Danio rerio atp1a2a (Sodium/potassium-transporting ATPase subunit alpha)

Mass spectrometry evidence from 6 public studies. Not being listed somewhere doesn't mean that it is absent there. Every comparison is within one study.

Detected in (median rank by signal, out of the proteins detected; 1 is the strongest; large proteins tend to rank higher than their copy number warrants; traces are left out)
• larval trunk; rank 430 of 5700 (1 study)
• larva; rank 650 of 3700 (2 studies, 440 to 860)
• embryo; rank 820 of 1500 (1 study)
• atrium; rank 2400 of 5300 (1 study)

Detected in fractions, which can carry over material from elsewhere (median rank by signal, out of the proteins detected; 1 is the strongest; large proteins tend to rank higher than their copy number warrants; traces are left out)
• skeletal muscle, mitochondria; rank 80 of 1100 (1 study)